Proximity labelling at Homer1 versus cytosolic TurboID in mouse cortical neurons

TurboID, a biotin ligase that tags neighbouring proteins, was expressed in mouse cortical neurons fused to Homer1 or unfused in the cytosol. Homer1 is a scaffold in the deeper layer of the excitatory postsynaptic density that links group I metabotropic glutamate receptors to Shank proteins. Biotinylated proteins were captured on streptavidin and compared by label-free mass spectrometry.

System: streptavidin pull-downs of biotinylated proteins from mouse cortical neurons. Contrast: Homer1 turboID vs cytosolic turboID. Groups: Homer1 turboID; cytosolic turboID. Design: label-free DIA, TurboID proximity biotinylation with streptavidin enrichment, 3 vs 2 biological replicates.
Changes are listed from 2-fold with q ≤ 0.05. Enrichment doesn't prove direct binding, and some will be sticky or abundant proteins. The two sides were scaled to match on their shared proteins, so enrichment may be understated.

Of 3582 proteins tested, 58 were enriched.

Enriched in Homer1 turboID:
{"symbol": "Homer1", "protein name": "Homer protein homolog 1", "fold": "74-fold"}
{"symbol": "Homer2", "protein name": "Homer protein homolog 2", "fold": "18-fold"}
{"symbol": "Shank1", "protein name": "SH3 and multiple ankyrin repeat domains protein 1", "fold": "14-fold"}
{"symbol": "Shank3", "protein name": "SH3 and multiple ankyrin repeat domains protein 3", "fold": "9.8-fold"}
{"symbol": "Tamalin", "protein name": "General receptor for phosphoinositides 1-associated scaffold protein", "fold": "6.4-fold"}
{"symbol": "Fbxl16", "protein name": "F-box/LRR-repeat protein 16", "fold": "5.8-fold"}
{"symbol": "Frmpd3", "protein name": "FERM and PDZ domain-containing 3", "fold": "5.5-fold"}
{"symbol": "Cyld", "protein name": "Ubiquitin carboxyl-terminal hydrolase CYLD", "fold": "5.1-fold"}
{"symbol": "Frmpd4", "protein name": "FERM and PDZ domain-containing protein 4", "fold": "5-fold"}
{"symbol": "Grm5", "protein name": "Metabotropic glutamate receptor 5", "fold": "4.8-fold"}
{"symbol": "Sh3kbp1", "protein name": "SH3 domain-containing kinase-binding protein 1", "fold": "4.7-fold"}
{"symbol": "Myo6", "protein name": "Unconventional myosin-VI", "fold": "4.5-fold"}
{"symbol": "Cit", "protein name": "Citron Rho-interacting kinase", "fold": "4.2-fold"}
{"symbol": "Begain", "protein name": "Brain-enriched guanylate kinase-associated protein", "fold": "4-fold"}
{"symbol": "Dlgap2", "protein name": "Disks large-associated protein 2", "fold": "3.9-fold"}
{"symbol": "Dlgap3", "protein name": "Disks large-associated protein 3", "fold": "3.4-fold"}
{"symbol": "Enah", "protein name": "Protein enabled homolog", "fold": "3.4-fold"}
{"symbol": "Lrrc7", "protein name": "Leucine-rich repeat-containing protein 7", "fold": "3.4-fold"}
{"symbol": "Pdzrn3", "protein name": "E3 ubiquitin-protein ligase PDZRN3", "fold": "3.3-fold"}
{"symbol": "Prag1", "protein name": "Inactive tyrosine-protein kinase PRAG1", "fold": "3.1-fold"}
{"symbol": "Spata2", "protein name": "Spermatogenesis-associated protein 2", "fold": "2.9-fold"}
{"symbol": "Asap1", "protein name": "Arf-GAP with SH3 domain, ANK repeat and PH domain-containing protein 1", "fold": "2.8-fold"}
{"symbol": "Grm1", "protein name": "Metabotropic glutamate receptor 1", "fold": "2.8-fold"}
{"symbol": "Golga3", "protein name": "Golgin subfamily A member 3", "fold": "2.8-fold"}
{"symbol": "Sdhc", "protein name": "Succinate dehydrogenase cytochrome b560 subunit, mitochondrial", "fold": "2.8-fold"}
{"symbol": "Shank2", "protein name": "SH3 and multiple ankyrin repeat domains protein 2", "fold": "2.8-fold"}
{"symbol": "Arhgap44", "protein name": "Rho GTPase-activating protein 44", "fold": "2.7-fold"}
{"symbol": "Fn3krp", "protein name": "Ketosamine-3-kinase", "fold": "2.7-fold"}
{"symbol": "Exph5", "protein name": "Exophilin-5", "fold": "2.6-fold"}
{"symbol": "Iqsec2", "protein name": "IQ motif and SEC7 domain-containing protein 2", "fold": "2.6-fold"}
{"symbol": "Dlgap1", "protein name": "Disks large-associated protein 1", "fold": "2.6-fold"}
{"symbol": "Dlgap4", "protein name": "Disks large-associated protein 4", "fold": "2.6-fold"}
{"symbol": "Nebl", "protein name": "LIM zinc-binding domain-containing Nebulette", "fold": "2.6-fold"}
{"symbol": "Amot", "protein name": "Angiomotin", "fold": "2.5-fold"}
{"symbol": "Kalrn", "protein name": "Kalirin", "fold": "2.5-fold"}
{"symbol": "Dock3", "protein name": "Dedicator of cytokinesis protein 3", "fold": "2.5-fold"}
{"symbol": "Gigyf1", "protein name": "GRB10-interacting GYF protein 1", "fold": "2.4-fold"}
{"symbol": "Lzts3", "protein name": "Leucine zipper putative tumor suppressor 3", "fold": "2.4-fold"}
{"symbol": "Slc1a3", "protein name": "Excitatory amino acid transporter 1", "fold": "2.4-fold"}
{"symbol": "Jcad", "protein name": "Junctional cadherin 5-associated protein", "fold": "2.4-fold"}
{"symbol": "Raf1", "protein name": "RAF proto-oncogene serine/threonine-protein kinase", "fold": "2.4-fold"}
{"symbol": "Tjp1", "protein name": "Tight junction protein 1", "fold": "2.4-fold"}
{"symbol": "Igtp", "protein name": "Immunity-related GTPase family M protein 3", "fold": "2.3-fold"}
{"symbol": "Peak1", "protein name": "Inactive tyrosine-protein kinase PEAK1", "fold": "2.3-fold"}
{"symbol": "Erbin", "protein name": "Erbin", "fold": "2.3-fold"}
{"symbol": "Azi2", "protein name": "5-azacytidine-induced protein 2", "fold": "2.3-fold"}
{"symbol": "Dlg2", "protein name": "Disks large homolog 2", "fold": "2.3-fold"}
{"symbol": "Baiap2", "protein name": "BAR/IMD domain-containing adapter protein 2", "fold": "2.2-fold"}
{"symbol": "Cpeb2", "protein name": "Cytoplasmic polyadenylation element-binding protein 2", "fold": "2.2-fold"}
{"symbol": "Eci2", "protein name": "Enoyl-CoA delta isomerase 2", "fold": "2.2-fold"}
{"symbol": "Cttn", "protein name": "Src substrate cortactin", "fold": "2.2-fold"}
{"symbol": "Smg7", "protein name": "Nonsense-mediated mRNA decay factor SMG7", "fold": "2.1-fold"}
{"symbol": "Sipa1l2", "protein name": "Signal-induced proliferation-associated 1-like protein 2", "fold": "2.1-fold"}
{"symbol": "Haus6", "protein name": "HAUS augmin-like complex, subunit 6", "fold": "2.1-fold"}
{"symbol": "Asap2", "protein name": "Arf-GAP with SH3 domain, ANK repeat and PH domain-containing protein 2", "fold": "2.1-fold"}
{"symbol": "Mecr", "protein name": "Enoyl-[acyl-carrier-protein] reductase, mitochondrial", "fold": "2-fold"}
{"symbol": "Arhgap12", "protein name": "Rho GTPase-activating protein 12", "fold": "2-fold"}
{"symbol": "Cuedc2", "protein name": "CUE domain-containing protein 2", "fold": "2-fold"}

Besides the bait itself, the list holds established Homer partners: Homer2, Shank1 and Shank3 near the top, and further down Shank2 and the group I metabotropic glutamate receptors Grm5 and Grm1. Other postsynaptic scaffolds and regulators (Dlgap2, Dlgap3, Begain, Lrrc7, Kalrn, Tamalin) are also enriched. A few mitochondrial proteins (Sdhc, Mecr) show only modest enrichment and are probably not genuine Homer neighbours.